# TGGT1_251690 (serine--tRNA ligase) in Toxoplasma gondii

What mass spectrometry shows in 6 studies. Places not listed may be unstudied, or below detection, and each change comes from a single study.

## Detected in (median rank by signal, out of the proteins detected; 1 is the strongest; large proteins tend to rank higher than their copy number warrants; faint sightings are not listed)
  tachyzoites — no. 120 of 4400 (3 studies, 66 to 150)
  cultured cells — no. 130 of 2600 (1 study)

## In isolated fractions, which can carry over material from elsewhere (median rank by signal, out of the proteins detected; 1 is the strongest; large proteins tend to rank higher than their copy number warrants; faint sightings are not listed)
  tachyzoites, secreted proteins — no. 130 of 610 (1 study)
  tachyzoites, vesicle-depleted supernatant — no. 130 of 510 (1 study)

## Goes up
  Toxoplasma gondii infection vs uninfected, in cultured human cells: quantified only in infected (n=6)